## Caenorhabditis elegans unc-98 – Zinc finger protein unc-98

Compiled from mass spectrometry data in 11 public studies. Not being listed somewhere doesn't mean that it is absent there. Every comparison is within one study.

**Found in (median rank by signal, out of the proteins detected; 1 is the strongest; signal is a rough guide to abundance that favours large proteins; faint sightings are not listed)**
young adult	rank 2300 of 5400 (1 study)
whole organism	rank 2800 of 5100 (3 studies, 2600 to 3300)
whole body	rank 2800 of 5200 (3 studies, 1600 to 3400)
whole animal	rank 2800 of 4700 (2 studies, 2500 to 3100)
L4 larva	rank 3300 of 6000 (1 study)

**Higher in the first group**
whole adult C. elegans worms | day 5 vs day 1 of adulthood, wild type | 2.1× (n=4)
whole adult C. elegans worms | daf-2(e1370) vs wild type, both at day 15 of adulthood | 1.8× (n=4)